## Molecular species of phosphatidylinositol and its phosphates in mouse heart

Hearts from perfused adult male C57BL/6J mice were snap-frozen, and their acid-extracted lipids were methylated. The lipids were then measured by supercritical fluid chromatography coupled to tandem mass spectrometry, which resolves the positional isomers of phosphoinositides. These lipids are phosphorylated derivatives of phosphatidylinositol and act as membrane signals in processes such as trafficking and growth-factor signalling.

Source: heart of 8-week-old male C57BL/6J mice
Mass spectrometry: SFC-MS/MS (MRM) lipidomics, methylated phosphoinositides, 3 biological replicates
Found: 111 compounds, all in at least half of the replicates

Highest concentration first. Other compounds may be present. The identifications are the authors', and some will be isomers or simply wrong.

Rank	Compound	Seen in
1	PI 38:4	3/3
2	PI 40:6	3/3
3	PI 36:2	3/3
4	PI 38:3	3/3
5	PI 38:5	3/3
6	PI 40:5	3/3
7	PIP2(4,5) 38:4	3/3
8	PI 38:6	3/3
9	PIP 38:4	3/3
10	PI 36:1	3/3
11	PI 40:4	3/3
12	PI 38:2	3/3
13	PI 40:7	3/3
14	PI 40:3	3/3
15	PIP2(4,5) 38:3	3/3
16	PIP2(4,5) 36:2	3/3
17	PIP 36:2	3/3
18	PIP 38:3	3/3
19	PIP2(4,5) 40:6	3/3
20	PIP2(4,5) 38:5	3/3
21	PIP2(3,5) 38:4	3/3
22	PIP 40:6	3/3
23	PIP 38:5	3/3
24	PIP2(3,4) 38:4	3/3
25	PI 36:5	3/3
26	PI 36:0	3/3
27	PIP2(4,5) 36:4	3/3
28	PI 36:6	3/3
29	PIP2(4,5) 40:5	3/3
30	PIP 36:4	3/3
31	PIP2(4,5) 36:3	3/3
32	PIP 36:3	3/3
33	PIP 40:5	3/3
34	PIP 34:2	3/3
35	PIP 38:6	3/3
36	PIP 34:1	3/3
37	PIP2(4,5) 34:2	3/3
38	PIP2(3,5) 36:2	3/3
39	PIP2(4,5) 38:6	3/3
40	PIP 38:2	3/3
41	PIP 40:7	3/3
42	PIP2(4,5) 38:2	3/3
43	PIP 40:4	3/3
44	PIP2 36:2	3/3
45	PIP 36:0	3/3
46	PIP 34:0	3/3
47	PIP 36:5	3/3
48	PIP2(3,5) 38:3	3/3
49	PIP2(4,5) 40:4	3/3
50	PIP2(3,4) 38:3	3/3
51	PIP 36:6	3/3
52	PIP2(3,5) 40:6	3/3
53	PIP2(3,4) 40:6	3/3
54	PIP 40:3	3/3
55	PIP2(4,5) 40:7	3/3
56	PIP2(3,5) 36:4	3/3
57	PIP2(4,5) 36:5	3/3
58	PIP2(3,5) 38:5	3/3
59	PIP 32:1	3/3
60	PIP2(3,5) 40:5	3/3
61	PIP2(3,4) 36:4	3/3
62	PIP 32:2	3/3
63	PIP2(3,5) 36:3	3/3
64	PIP2(3,5) 34:2	3/3
65	PIP2(3,4) 40:5	3/3
66	PIP2(3,4) 38:5	3/3
67	PIP3 36:4	3/3
68	PIP2 34:2	3/3
69	PIP2(3,4) 36:3	3/3
70	PIP3 38:4	3/3
71	PIP2(3,4) 38:6	3/3
72	PIP2(4,5) 40:3	3/3
73	PIP2(4,5) 32:1	3/3
74	PIP2(3,5) 38:6	3/3
75	PIP3 36:3	3/3
76	PIP2(3,5) 38:2	3/3
77	PIP2(4,5) 32:2	3/3
78	PIP3 40:7	3/3
79	PIP2(3,4) 40:7	3/3
80	PIP2(3,4) 40:4	3/3
81	PIP3 40:4	3/3
82	PIP2(3,4) 36:5	3/3
83	PIP3 40:6	3/3
84	PIP2(3,5) 40:7	3/3
85	PIP2(3,4) 38:2	3/3
86	PIP3 38:5	3/3
87	PIP3 38:6	3/3
88	PIP2(3,5) 36:5	3/3
89	PIP3 38:3	3/3
90	PIP3 36:5	3/3
91	PIP2(4,5) 36:6	3/3
92	PIP3 36:2	3/3
93	PIP3 34:1	3/3
94	PIP2(3,5) 40:3	3/3
95	PIP3 40:5	3/3
96	PIP3 32:1	3/3
97	PIP3 34:2	3/3
98	PIP2(3,4) 36:6	3/3
99	PIP2 32:1	3/3
100	PIP3 34:0	3/3
101	PIP3 36:1	2/3
102	PIP2(3,4) 40:3	3/3
103	PIP3 40:3	3/3
104	PIP3 38:2	3/3
105	PIP3 32:2	3/3
106	PIP3 32:0	3/3
107	PIP3 36:0	3/3
108	PIP2(3,5) 32:2	3/3
109	PIP3 36:6	3/3
110	PIP2 32:2	2/3
111	PIP2(3,5) 36:6	2/3

After PI 38:4, the next largest species are PI 40:6 and PI 36:2. A 40:6 species most likely carries docosahexaenoic acid, a fatty acid abundant in cardiac membranes. PI(4,5)P2 38:4 is the leading phosphorylated species, and PIP3 species are barely measurable.